**Protein kinase domain-containing protein (NRBP2), Gallus gallus [A0A1D5PF26]**

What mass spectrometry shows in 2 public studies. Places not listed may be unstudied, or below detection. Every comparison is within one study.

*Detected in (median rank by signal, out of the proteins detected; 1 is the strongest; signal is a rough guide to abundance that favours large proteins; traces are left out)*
midbrain; no. 3800 of 5800 (1 study)

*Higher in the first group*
day 15 vs day 1 of chondrogenic culture — chondrogenic micromass cultures from chicken embryonic limb bud chondroprogenitor cells — 2.1× (n=3)
day 6 vs day 1 of chondrogenic culture — chondrogenic micromass cultures from chicken embryonic limb bud chondroprogenitor cells — 3.4× (n=3)